== PIN4, Auxin efflux carrier component 4 in Arabidopsis thaliana ==

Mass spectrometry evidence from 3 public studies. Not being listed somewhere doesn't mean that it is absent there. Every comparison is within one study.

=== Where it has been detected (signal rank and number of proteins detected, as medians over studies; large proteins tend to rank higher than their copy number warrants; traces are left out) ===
whole plant: rank 6600 of 10000 (1 study)

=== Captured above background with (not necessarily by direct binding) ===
streptavidin pull-downs from biotin-treated rhm1-1 mutant seedlings expressing TurboID-YFP-LTI6b vs streptavidin pull-downs from biotin-treated rhm1-1 mutant seedlings without TurboID construct; TurboID-YFP-LTI6b pull-down vs untagged rhm1-1 background: quantified only in LTI6b in rhm1-1 (n=3)
miniTurbo proximity-labelling pull-downs from Arabidopsis thaliana seedlings; NRL5-miniTurbo pull-down vs promoter-only YFP-miniTurbo, both on control plates: 79-fold (n=6)
miniTurbo proximity-labelling pull-downs from Arabidopsis thaliana seedlings; NRL5 P335L-miniTurbo pull-down vs promoter-only YFP-miniTurbo, both on control plates: 66-fold (n=6)